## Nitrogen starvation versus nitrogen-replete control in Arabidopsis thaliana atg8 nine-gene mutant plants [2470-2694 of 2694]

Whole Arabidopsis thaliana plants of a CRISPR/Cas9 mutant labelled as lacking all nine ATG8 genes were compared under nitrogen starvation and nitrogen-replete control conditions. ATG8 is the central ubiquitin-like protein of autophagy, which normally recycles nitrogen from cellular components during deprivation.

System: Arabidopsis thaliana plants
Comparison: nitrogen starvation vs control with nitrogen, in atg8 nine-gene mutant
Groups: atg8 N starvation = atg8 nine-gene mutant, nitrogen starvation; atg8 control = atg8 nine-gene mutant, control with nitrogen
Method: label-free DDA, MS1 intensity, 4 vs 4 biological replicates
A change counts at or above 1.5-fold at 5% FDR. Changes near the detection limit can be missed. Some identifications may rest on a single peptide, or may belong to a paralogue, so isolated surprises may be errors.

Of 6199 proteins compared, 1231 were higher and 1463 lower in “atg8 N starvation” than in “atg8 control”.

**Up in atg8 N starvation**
At5g04420 Acyl-CoA-binding domain-containing protein [AT5G04420] — 1.5x, 4/4 agree
SRK2I Serine/threonine-protein kinase SRK2I [Q39193] — 1.5x, 4/4 agree
GRF7 14-3-3-like protein GF14 nu [Q96300] — 1.5x, 4/4 agree
SEC23A Protein transport protein SEC23 A [Q84WV4] — 1.5x, 4/4 agree
FLA1 Fasciclin-like arabinogalactan protein 1 [Q9FM65] — 1.5x, 4/4 agree
SCPL49 Serine carboxypeptidase-like 49 [P32826] — 1.5x, 4/4 agree
At3g51660 MIF/D-DT-like 3 [AT3G51660] — 1.5x, 4/4 agree
CHI1 Chalcone--flavanone isomerase 1 [P41088] — 1.5x, 4/4 agree
AT2G47960.1 — 1.5x, 4/4 agree
VLN3 Villin-3 [O81645] — 1.5x, 4/4 agree
SEC221 25.3 kDa vesicle transport protein SEC22-1 [Q94AU2] — 1.5x, 4/4 agree
OMT1 Flavone 3'-O-methyltransferase 1 [Q9FK25] — 1.5x, 4/4 agree
MSD2 Superoxide dismutase [Mn] 2, mitochondrial [Q9LYK8] — 1.5x, 4/4 agree
MED25 Mediator of RNA polymerase II transcription subunit 25 [Q7XYY2] — 1.5x, 4/4 agree

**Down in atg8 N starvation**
RPL27C Large ribosomal subunit protein eL27x [P51419] — 1.7x, 4/4 agree
SMD1B Small nuclear ribonucleoprotein SmD1b [Q9SY09] — 1.7x, 4/4 agree
SRP14 Signal recognition particle 14 kDa protein [O04421] — 1.7x, 4/4 agree
PCMP-H28 Pentatricopeptide repeat-containing protein At4g21065 [A8MQA3] — 1.7x, 4/4 agree
RPL19A Large ribosomal subunit protein eL19x [Q9SRX2] — 1.7x, 4/4 agree
AT1G03110.1 tRNA modification 82 — 1.7x, 4/4 agree
At4g12130 Putative transferase At4g12130, mitochondrial [Q8L733] — 1.7x, 4/4 agree
At2g07360 TPLATE-associated SH3 domain containing protein [AT2G07360] — 1.7x, 4/4 agree
At3g07660 Flocculation protein (DUF1296) [AT3G07660] — 1.7x, 4/4 agree
RPL18A1 Large ribosomal subunit protein eL20z [Q8L9S1] — 1.7x, 4/4 agree
BXL7 Probable beta-D-xylosidase 7 [Q9SGZ5] — 1.7x, 4/4 agree
PHS1 Alpha-glucan phosphorylase 1 [Q9LIB2] — 1.7x, 4/4 agree
ACX1.2 Putative peroxisomal acyl-coenzyme A oxidase 1.2 [Q9ZQP2] — 1.7x, 4/4 agree
HSP70-6 Heat shock 70 kDa protein 6, chloroplastic [Q9STW6] — 1.7x, 4/4 agree
EMB3003 Dihydrolipoyllysine-residue acetyltransferase component 5 of pyruvate dehydrogenase complex, chloroplastic [Q9C8P0] — 1.7x, 4/4 agree
At5g61970 Signal recognition particle subunit SRP68 [AT5G61970] — 1.7x, 4/4 agree
LSM1A Sm-like protein LSM1A [Q945P8] — 1.7x, 4/4 agree
At3g07230 Wound-induced basic protein [AT3G07230] — 1.7x, 4/4 agree
ML3 MD-2-related lipid-recognition protein 3 [Q9FF98] — 1.7x, 4/4 agree
ABCF3 ABC transporter F family member 3 [Q8H0V6] — 1.7x, 4/4 agree
LSF2 Phosphoglucan phosphatase LSF2, chloroplastic [Q9SRK5] — 1.7x, 4/4 agree
RPL23AA Large ribosomal subunit protein uL23z [Q8LD46] — 1.7x, 4/4 agree
PSAK Photosystem I reaction center subunit psaK, chloroplastic [Q9SUI5] — 1.7x, 4/4 agree
RPL35A Large ribosomal subunit protein uL29z [Q9SF53] — 1.7x, 4/4 agree
REC1 Protein REDUCED CHLOROPLAST COVERAGE 1 [F4HS99] — 1.7x, 4/4 agree
TIF4A-3 Eukaryotic initiation factor 4A-3 [Q9CAI7] — 1.7x, 4/4 agree
TOC159 Translocase of chloroplast 159, chloroplastic [O81283] — 1.7x, 4/4 agree
EIF4B2 Eukaryotic translation initiation factor 4B2 [Q9SAD7] — 1.7x, 4/4 agree
At5g50680 SUMO activating enzyme 1B, ARABIDOPSIS THALIANA SUMO ACTIVATING ENZYME 1B [AT5G50680] — 1.7x, 4/4 agree
At4g24330 At4g24330 [AT4G24330] — 1.7x, 4/4 agree
RPS24B Small ribosomal subunit protein eS24y [Q8LC83] — 1.7x, 4/4 agree
RPL13AC Large ribosomal subunit protein uL13x [Q9SVR0] — 1.7x, 4/4 agree
CURT1A Protein CURVATURE THYLAKOID 1A, chloroplastic [O04616] — 1.7x, 4/4 agree
RPL27B Large ribosomal subunit protein eL27y [Q8LCL3] — 1.7x, 4/4 agree
PID Protein kinase PINOID [O64682] — 1.7x, 4/4 agree
PER32 Peroxidase 32 [Q9LHB9] — 1.6x, 4/4 agree
PETJ Cytochrome c6, chloroplastic [Q93VA3] — 1.6x, 4/4 agree
At1g03680 Thioredoxin M1, chloroplastic [O48737] — 1.6x, 4/4 agree
RAE1 Protein RAE1 [Q38942] — 1.6x, 4/4 agree
TS1 Threonine synthase 1, chloroplastic [Q9S7B5] — 1.6x, 4/4 agree
UGT76C5 UDP-glycosyltransferase 76C5 [Q9FI97] — 1.6x, 4/4 agree
At2g25830 Probable transcriptional regulatory protein At2g25830 [O82314] — 1.6x, 4/4 agree
SWI3C SWI/SNF complex subunit SWI3C [Q9XI07] — 1.6x, 4/4 agree
VPS41 Vacuolar protein sorting-associated protein 41 homolog [P93043] — 1.6x, 4/4 agree
At5g19860 Uncharacterized protein [AT5G19860] — 1.6x, 4/4 agree
CPN10-2 10 kDa chaperonin 2, chloroplastic [O80504] — 1.6x, 4/4 agree
At3g02740 Peptidase A1 domain-containing protein [AT3G02740] — 1.6x, 4/4 agree
At1g10510 embryo defective 2004 [AT1G10510] — 1.6x, 4/4 agree
At5g12410 THUMP domain-containing protein [AT5G12410] — 1.6x, 4/4 agree
AT3G12670.1 CTP synthase 2, embryo defective 2742 — 1.6x, 4/4 agree
ESM1 GDSL esterase/lipase ESM1 [Q9LJG3] — 1.6x, 4/4 agree
AT5G14030.1 — 1.6x, 4/4 agree
VDAC5 Putative mitochondrial outer membrane protein porin 5 [Q9M2W6] — 1.6x, 4/4 agree
UGE1 Bifunctional UDP-glucose 4-epimerase and UDP-xylose 4-epimerase 1 [Q42605] — 1.6x, 4/4 agree
IPK2a Inositol polyphosphate multikinase alpha [Q9LY23] — 1.6x, 4/4 agree
SS4 Probable starch synthase 4, chloroplastic/amyloplastic [Q0WVX5] — 1.6x, 4/4 agree
At5g16400 Thioredoxin F2, chloroplastic [Q9XFH9] — 1.6x, 4/4 agree
At2g33840 Tyrosine--tRNA ligase 1, cytoplasmic [Q8S9J2] — 1.6x, 4/4 agree
MCM5 DNA replication licensing factor MCM5 [O80786] — 1.6x, 3/3 agree
GALT3 Hydroxyproline O-galactosyltransferase GALT3 [Q9ASW1] — 1.6x, 4/4 agree
At5g35170 Adenylate kinase 5, chloroplastic [Q8VYL1] — 1.6x, 4/4 agree
EMB514 Protein EMBRYO DEFECTIVE 514 [Q8L557] — 1.6x, 4/4 agree
AT1G15820.1 light harvesting complex photosystem II subunit 6 — 1.6x, 4/4 agree
LHCA1 Chlorophyll a-b binding protein 6, chloroplastic [Q01667] — 1.6x, 4/4 agree
ELP1 Elongator complex protein 1 [Q9FNA4] — 1.6x, 4/4 agree
RPL35D Large ribosomal subunit protein uL29w [Q9LZ41] — 1.6x, 4/4 agree
KPHMT1 3-methyl-2-oxobutanoate hydroxymethyltransferase 1, mitochondrial [O82357] — 1.6x, 2/2 agree
At1g09310 SVB-like [AT1G09310] — 1.6x, 4/4 agree
SMU1 Suppressor of mec-8 and unc-52 protein homolog 1 [Q8W117] — 1.6x, 4/4 agree
At1g48460 Uncharacterized protein [AT1G48460] — 1.6x, 4/4 agree
RPL7AA Large ribosomal subunit protein eL8z [P49692] — 1.6x, 4/4 agree
At3g11930 UspA domain-containing protein [AT3G11930] — 1.6x, 4/4 agree
At3g07810 Putative RNA-binding protein [AT3G07810] — 1.6x, 4/4 agree
At5g49215 Polygalacturonase Clade F 16 [AT5G49215] — 1.6x, 4/4 agree
KIN2 Stress-induced protein KIN2 [P31169] — 1.6x, 4/4 agree
EDD1 Glycine--tRNA ligase, chloroplastic/mitochondrial 2 [Q8L785] — 1.6x, 4/4 agree
AGT1 Serine--glyoxylate aminotransferase [Q56YA5] — 1.6x, 4/4 agree
GN ARF guanine-nucleotide exchange factor GNOM [Q42510] — 1.6x, 4/4 agree
SPT6 Transcription elongation factor SPT6 homolog [A8MS85] — 1.6x, 4/4 agree
SECA1 Protein translocase subunit SECA1, chloroplastic [Q9SYI0] — 1.6x, 4/4 agree
At5g59250 D-xylose-proton symporter-like 3, chloroplastic [Q0WWW9] — 1.6x, 4/4 agree
CYS3 Cysteine proteinase inhibitor 3 [Q41906] — 1.6x, 4/4 agree
CKA1 Casein kinase II subunit alpha-1 [Q08467] — 1.6x, 4/4 agree
NUDT20 Nudix hydrolase 20, chloroplastic [Q8VXZ0] — 1.6x, 4/4 agree
MCCB Methylcrotonoyl-CoA carboxylase beta chain, mitochondrial [Q9LDD8] — 1.6x, 4/4 agree
At2g29310 Tropinone reductase homolog At2g29310 [Q9ZW14] — 1.6x, 4/4 agree
At3g51730 Pulmonary surfactant-associated protein B [AT3G51730] — 1.6x, 4/4 agree
At1g14910 Putative clathrin assembly protein At1g14910 [P94017] — 1.6x, 4/4 agree
At3g08740 Elongation factor P (EF-P) family protein [AT3G08740] — 1.6x, 4/4 agree
FAP3 Fatty-acid-binding protein 3, chloroplastic [Q9C8L2] — 1.6x, 4/4 agree
AT1G48860.1 5-enolpyruvylshikimate-3-phosphate synthase — 1.6x, 4/4 agree
RPL24A Large ribosomal subunit protein eL24z [Q42347] — 1.6x, 4/4 agree
PHB6 Prohibitin-6, mitochondrial [Q9SIL6] — 1.6x, 4/4 agree
U2B'' U2 small nuclear ribonucleoprotein B'' [O22922] — 1.6x, 4/4 agree
WIN1 Acetylornithine aminotransferase, chloroplastic/mitochondrial [Q9M8M7] — 1.6x, 4/4 agree
RPL7D Large ribosomal subunit protein uL30w [Q9LHP1] — 1.6x, 4/4 agree
At2g37500 Arginine biosynthesis bifunctional protein ArgJ, chloroplastic [Q9ZUR7] — 1.6x, 4/4 agree
AT2G18740.1 PORCUPINE, Sm protein E1 — 1.6x, 4/4 agree
At4g02480 Uncharacterized protein At4g02480 [AT4G02480] — 1.6x, 4/4 agree
RPL36A Large ribosomal subunit protein eL36z [O80929] — 1.6x, 4/4 agree
GDCST Aminomethyltransferase, mitochondrial [O65396] — 1.6x, 4/4 agree
XCT Protein XAP5 CIRCADIAN TIMEKEEPER [Q8H110] — 1.6x, 4/4 agree
RRF Ribosome-recycling factor, chloroplastic [Q9M1X0] — 1.6x, 4/4 agree
D14 Strigolactone esterase D14 [Q9SQR3] — 1.6x, 4/4 agree
AT4G38810.2 CALCIUM SENSOR — 1.6x, 4/4 agree
At5g15610 Uncharacterized protein At5g15610 [AT5G15610] — 1.6x, 4/4 agree
At1g51560 CREG-like beta-barrel domain-containing protein [AT1G51560] — 1.6x, 4/4 agree
At3g32930 6,7-dimethyl-8-ribityllumazine synthase [AT3G32930] — 1.6x, 4/4 agree
ENODL2 Early nodulin-like protein 2 [Q9T076] — 1.6x, 4/4 agree
UPF2 Regulator of nonsense transcripts UPF2 [F4IUX6] — 1.6x, 4/4 agree
IMDH2 3-isopropylmalate dehydrogenase 2, chloroplastic [P93832] — 1.6x, 4/4 agree
At1g01170 (thale cress) hypothetical protein [AT1G01170] — 1.6x, 4/4 agree
At1g74260 Probable phosphoribosylformylglycinamidine synthase, chloroplastic/mitochondrial [Q9M8D3] — 1.6x, 4/4 agree
At1g72090 Threonylcarbamoyladenosine tRNA methylthiotransferase [AT1G72090] — 1.6x, 4/4 agree
At2g16460 Uncharacterized protein [AT2G16460] — 1.6x, 4/4 agree
MLP28 MLP-like protein 28 [Q9SSK9] — 1.6x, 4/4 agree
KPHMT2 3-methyl-2-oxobutanoate hydroxymethyltransferase 2, mitochondrial [Q9M315] — 1.6x, 4/4 agree
KING1 SNF1-related protein kinase regulatory subunit gamma-1 [Q8LBB2] — 1.6x, 4/4 agree
RDL2 Probable cysteine protease RDL2 [Q9LT77] — 1.6x, 4/4 agree
ABCF1 ABC transporter F family member 1 [Q9FJH6] — 1.6x, 4/4 agree
RPS24A Small ribosomal subunit protein eS24z [Q9SS17] — 1.6x, 4/4 agree
EIF4G Eukaryotic translation initiation factor 4G [Q76E23] — 1.6x, 4/4 agree
At2g33410 RNA-binding glycine-rich protein D2 [AT2G33410] — 1.6x, 4/4 agree
At2g22400 Uncharacterized protein At2g22400 [AT2G22400] — 1.6x, 4/4 agree
CYS4 Cysteine proteinase inhibitor 4 [Q84WT8] — 1.6x, 4/4 agree
At1g16790 At1g16790 [AT1G16790] — 1.6x, 4/4 agree
RACK1B Small ribosomal subunit protein RACK1y [Q9C4Z6] — 1.6x, 4/4 agree
DRG1 Developmentally-regulated G-protein 1 [Q9LQK0] — 1.6x, 4/4 agree
PHB4 Prohibitin-4, mitochondrial [Q9LK25] — 1.6x, 4/4 agree
GAUT1 Polygalacturonate 4-alpha-galacturonosyltransferase [Q9LE59] — 1.6x, 4/4 agree
PDX13 Pyridoxal 5'-phosphate synthase subunit PDX1.3 [Q8L940] — 1.6x, 4/4 agree
At3g15590 Pentatricopeptide repeat-containing protein At3g15590, mitochondrial [Q9LRP6] — 1.6x, 4/4 agree
STT3A Dolichyl-diphosphooligosaccharide--protein glycosyltransferase subunit STT3A [Q93ZY3] — 1.6x, 4/4 agree
AT3G23760.1 Transferring glycosyl group transferase — 1.6x, 4/4 agree
ERDJ2A DnaJ protein ERDJ2A [Q0WT48] — 1.6x, 4/4 agree
DRP2A Dynamin-2A [Q9SE83] — 1.6x, 4/4 agree
AUG6 AUGMIN subunit 6 [Q94BP7] — 1.6x, 4/4 agree
WDL2 Protein WVD2-like 2 [Q9ASW8] — 1.6x, 4/4 agree
RPP3B Large ribosomal subunit protein P3y [Q9LVC9] — 1.6x, 4/4 agree
PHB2 Prohibitin-2, mitochondrial [Q9ZNT7] — 1.6x, 4/4 agree
At4g37550 Acetamidase/Formamidase family protein [AT4G37550] — 1.6x, 4/4 agree
SDF2 Stromal cell-derived factor 2-like protein [Q93ZE8] — 1.6x, 4/4 agree
TIM23-2 Mitochondrial import inner membrane translocase subunit TIM23-2 [Q38820] — 1.6x, 4/4 agree
RH12 DEAD-box ATP-dependent RNA helicase 12 [Q9M2E0] — 1.6x, 4/4 agree
BCCP1 Biotin carboxyl carrier protein of acetyl-CoA carboxylase 1, chloroplastic [Q42533] — 1.6x, 4/4 agree
At4g02530 Thylakoid lumenal 16.5 kDa protein, chloroplastic [O22773] — 1.6x, 4/4 agree
At5g38460 Probable dolichyl pyrophosphate Man9GlcNAc2 alpha-1,3-glucosyltransferase [Q9FF17] — 1.6x, 4/4 agree
At3g49470 Nascent polypeptide-associated complex subunit alpha-like protein 2 [Q94JX9] — 1.6x, 4/4 agree
AP2M AP-2 complex subunit mu [O23140] — 1.6x, 4/4 agree
AT3G13200.1 EMBRYO DEFECTIVE 2769 — 1.6x, 4/4 agree
At1g19000 (thale cress) hypothetical protein [AT1G19000] — 1.6x, 4/4 agree
LHCA4 Chlorophyll a-b binding protein 4, chloroplastic [P27521] — 1.6x, 4/4 agree
COX6A Cytochrome c oxidase subunit 6a, mitochondrial [Q9T070] — 1.6x, 4/4 agree
At3g05070 At3g05070 [AT3G05070] — 1.6x, 4/4 agree
YBEY Endoribonuclease YBEY, chloroplastic [Q8L5Z4] — 1.6x, 4/4 agree
At1g04340 (thale cress) hypothetical protein [AT1G04340] — 1.6x, 4/4 agree
UBA2 Ubiquitin-activating enzyme E1 2 [P92974] — 1.6x, 4/4 agree
RPS27B Small ribosomal subunit protein eS27y [Q9M2F1] — 1.5x, 4/4 agree
HAC1 Protein HIGH ARSENIC CONTENT 1, mitochondrial [Q8RUD6] — 1.5x, 4/4 agree
CGS1 Cystathionine gamma-synthase 1, chloroplastic [P55217] — 1.5x, 4/4 agree
CLPC2 Chaperone protein ClpC2, chloroplastic [Q9SXJ7] — 1.5x, 4/4 agree
AT2G40316.1 — 1.5x, 4/4 agree
LTP1 Non-specific lipid-transfer protein 1 [Q42589] — 1.5x, 4/4 agree
LYSA2 Diaminopimelate decarboxylase 2, chloroplastic [Q94A94] — 1.5x, 4/4 agree
LTPG6 Non-specific lipid transfer protein GPI-anchored 6 [F4I082] — 1.5x, 4/4 agree
CAC3 Acetyl-coenzyme A carboxylase carboxyl transferase subunit alpha, chloroplastic [Q9LD43] — 1.5x, 4/4 agree
PIP1-1 Aquaporin PIP1-1 [P61837] — 1.5x, 4/4 agree
NUA Nuclear-pore anchor [A4GSN8] — 1.5x, 4/4 agree
RPS6B Small ribosomal subunit protein eS6y [P51430] — 1.5x, 4/4 agree
At2g21160 Translocon-associated protein subunit alpha [P45434] — 1.5x, 4/4 agree
SEC3A Exocyst complex component SEC3A [Q9SX85] — 1.5x, 4/4 agree
PKP1 Plastidial pyruvate kinase 1, chloroplastic [Q9LIK0] — 1.5x, 4/4 agree
RPS30A Small ribosomal subunit protein eS30z/eS30y/eS30x [P49689] — 1.5x, 4/4 agree
LIP2P Octanoyltransferase LIP2p, chloroplastic [Q948J9] — 1.5x, 4/4 agree
LYSA1 Diaminopimelate decarboxylase 1, chloroplastic [Q949X7] — 1.5x, 4/4 agree
PAGR Protein PECTIC ARABINOGALACTAN SYNTHESIS-RELATED [Q9LIN9] — 1.5x, 4/4 agree
PSBS Photosystem II 22 kDa protein, chloroplastic [Q9XF91] — 1.5x, 4/4 agree
OVA6 Proline--tRNA ligase, chloroplastic/mitochondrial [Q9FYR6] — 1.5x, 4/4 agree
EIF4A1 Eukaryotic initiation factor 4A-1 [P41376] — 1.5x, 4/4 agree
RPL24B Large ribosomal subunit protein eL24y [P38666] — 1.5x, 4/4 agree
ADG2 Glucose-1-phosphate adenylyltransferase large subunit 1, chloroplastic [P55229] — 1.5x, 4/4 agree
PKP2 Plastidial pyruvate kinase 2 [Q9FLW9] — 1.5x, 4/4 agree
MOS4 Pre-mRNA-splicing factor SPF27 homolog [Q949S9] — 1.5x, 4/4 agree
At1g07210 Small ribosomal subunit protein bS18c [AT1G07210] — 1.5x, 4/4 agree
UBP1C Oligouridylate-binding protein 1C [Q9LJH8] — 1.5x, 4/4 agree
DEK3 DEK domain-containing chromatin-associated protein 3 [Q9SUA1] — 1.5x, 4/4 agree
At1g28670 GDSL esterase/lipase At1g28670 [Q38894] — 1.5x, 4/4 agree
PAB4 Polyadenylate-binding protein 4 [O22173] — 1.5x, 4/4 agree
At3g13160 Small ribosomal subunit protein mS79 (rPPR3b) [Q9LK57] — 1.5x, 4/4 agree
PMD2 Peroxisomal and mitochondrial division factor 2 [Q9SHJ6] — 1.5x, 4/4 agree
At2g34040 Apoptosis inhibitory protein 5 (API5) [AT2G34040] — 1.5x, 4/4 agree
LA1 La protein 1 [Q93ZV7] — 1.5x, 4/4 agree
At1g23280 Protein MAK16 homolog [AT1G23280] — 1.5x, 4/4 agree
At2g44760 Dihydroorotate dehydrogenase (DUF3598) [AT2G44760] — 1.5x, 4/4 agree
At2g18630 UPF0496 protein At2g18630 [Q56XQ0] — 1.5x, 4/4 agree
ERD3 Probable methyltransferase PMT21 [Q94II3] — 1.5x, 4/4 agree
BGAL9 Beta-galactosidase 9 [Q9SCV3] — 1.5x, 4/4 agree
WEB1 Protein WEAK CHLOROPLAST MOVEMENT UNDER BLUE LIGHT 1 [O48724] — 1.5x, 4/4 agree
CLPC1 Chaperone protein ClpC1, chloroplastic [Q9FI56] — 1.5x, 4/4 agree
At5g15910 NAD(P)-binding Rossmann-fold superfamily protein [AT5G15910] — 1.5x, 4/4 agree
RPS5A Small ribosomal subunit protein uS7z [Q9ZUT9] — 1.5x, 4/4 agree
At1g19130 RmlC-like jelly roll fold protein [AT1G19130] — 1.5x, 4/4 agree
At4g01883 Coenzyme Q-binding protein COQ10 START domain-containing protein [AT4G01883] — 1.5x, 4/4 agree
TRXM2 Thioredoxin M2, chloroplastic [Q9SEU8] — 1.5x, 4/4 agree
At1g33810 Uncharacterized protein [AT1G33810] — 1.5x, 4/4 agree
DIR6 Dirigent protein 6 [Q9SUQ8] — 1.5x, 4/4 agree
At2g32600 At2g32600/T26B15.16 [AT2G32600] — 1.5x, 4/4 agree
AT5G04400.1 NAC domain containing protein 77 — 1.5x, 4/4 agree
At2g01755 DUF7734 domain-containing protein [AT2G01755] — 1.5x, 4/4 agree
BRO1 Vacuolar-sorting protein BRO1 [F4HXZ1] — 1.5x, 4/4 agree
At2g29340 Tropinone reductase homolog At2g29340 [F4IKM1] — 1.5x, 4/4 agree